# thbs1b (Thrombospondin-1), Danio rerio

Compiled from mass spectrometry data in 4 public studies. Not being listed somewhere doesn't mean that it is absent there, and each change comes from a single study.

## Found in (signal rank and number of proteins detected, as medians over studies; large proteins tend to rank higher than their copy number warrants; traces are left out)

- PAC2 cells	no. 1100 of 6400 (1 study)
- larva	no. 1400 of 6000 (1 study)
- larval trunk	no. 2100 of 6800 (1 study)
- embryo	no. 3400 of 7700 (1 study)

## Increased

- day 14 (stationary phase) vs day 8 (exponential phase), in zebrafish PAC2 embryonic cell line cultured cells: 1.5x (n=4)
- day 28 (late stationary phase) vs day 4 (early exponential phase), in zebrafish PAC2 embryonic cell line cultured cells: 2.7x (n=3)
- day 18 (early stationary phase) vs day 7 (mid-exponential phase), in zebrafish PAC2 embryonic cell line cultured cells: 2.1x (n=3)